Metabolites identified in pooled small intestinal content of CBA/J mice fed chow, casein or free amino acid diets

CBA/J mice, a strain that normally tolerates Salmonella Typhimurium in the gut, were kept on chow or switched to a purified diet with either casein or free L-amino acids as the protein source. After two days, without infection, the contents of the small intestine were collected. Extracts from all animals were pooled into a quality-control sample and analysed by hydrophilic interaction chromatography with positive-mode mass spectrometry. Compounds were named by matching fragmentation spectra to reference libraries.

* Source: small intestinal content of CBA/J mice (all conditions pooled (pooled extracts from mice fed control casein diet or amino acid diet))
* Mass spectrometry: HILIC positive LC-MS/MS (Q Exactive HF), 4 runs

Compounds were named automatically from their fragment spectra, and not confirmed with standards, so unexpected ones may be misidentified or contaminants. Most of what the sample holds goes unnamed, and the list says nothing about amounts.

4-Guanidinobutanoic acid: found in 4 of 4 runs; Agmatine: found in 4 of 4 runs; Ala-Gln: found in 4 of 4 runs; Arginine: found in 4 of 4 runs; Asparaginyl-phenylalanine: found in 4 of 4 runs; Aspartic acid: found in 4 of 4 runs; Cholic acid: found in 4 of 4 runs; Citrulline: found in 4 of 4 runs; Cysteine-S-sulfate: found in 4 of 4 runs; Cystine: found in 4 of 4 runs; Deoxyadenosine: found in 4 of 4 runs; Ergothioneine: found in 4 of 4 runs; Fructosyl-lysine: found in 4 of 4 runs; gamma-Glutamylcysteine: found in 4 of 4 runs; gamma-Glutamylglutamic acid: found in 4 of 4 runs; Glu-Gly: found in 4 of 4 runs; Glu-Thr: found in 4 of 4 runs; Glu-Tyr: found in 4 of 4 runs; Glutamic acid: found in 4 of 4 runs; Glutamine: found in 4 of 4 runs.
Gly-Tyr: found in 4 of 4 runs; Glycocholic acid: found in 4 of 4 runs; Glycyl-phenylalanine: found in 4 of 4 runs; Histamine: found in 4 of 4 runs; Histidine: found in 4 of 4 runs; Met-Val: found in 4 of 4 runs; Methionine: found in 4 of 4 runs; Methionine sulfoxide: found in 4 of 4 runs; N-Acetylglutamic acid: found in 4 of 4 runs; N-Acetylhistidine: found in 4 of 4 runs; N1-Acetylspermidine: found in 4 of 4 runs; N6-Succinyladenosine: found in 4 of 4 runs; Pantothenic acid: found in 4 of 4 runs; pyroGlu-Pro: found in 4 of 4 runs; Pyroglutamyl-Met: found in 4 of 4 runs; S-Adenosylmethionine: found in 4 of 4 runs; Serine: found in 4 of 4 runs; Spermidine: found in 4 of 4 runs; Thymine: found in 4 of 4 runs; Tyrosine: found in 4 of 4 runs.
Tyrosyl-proline: found in 4 of 4 runs; Tyrosyl-Valine: found in 4 of 4 runs; Urocanic acid: found in 4 of 4 runs; Val-Glu: found in 4 of 4 runs; Val-Tyr: found in 4 of 4 runs; Valylproline: found in 4 of 4 runs; Choline: found in 3 of 4 runs; Gly-Met: found in 3 of 4 runs; Ser-Tyr: found in 3 of 4 runs; 1-Methylnicotinamide: found in 2 of 4 runs; Ala-Pro-Lys: found in 2 of 4 runs; Aspartylvaline: found in 2 of 4 runs; Glycerophosphocholine: found in 2 of 4 runs; N-Monomethylarginine: found in 2 of 4 runs; Prolylarginine: found in 2 of 4 runs; Thr-Met: found in 2 of 4 runs; Thr-Phe: found in 2 of 4 runs; Valylphenylalanine: found in 2 of 4 runs.

Many of the identified compounds are free amino acids, short di- and tripeptides, and their derivatives, which fits a lumen where dietary protein is being digested. The list also holds cholic and glycocholic acids from bile, the polyamine spermidine with its acetylated form, and fructosyl-lysine, a sugar–amino acid adduct of the same family as fructosyl-asparagine. The sample pools all three diets, so it cannot show which diet any compound came from, and library-based names are tentative.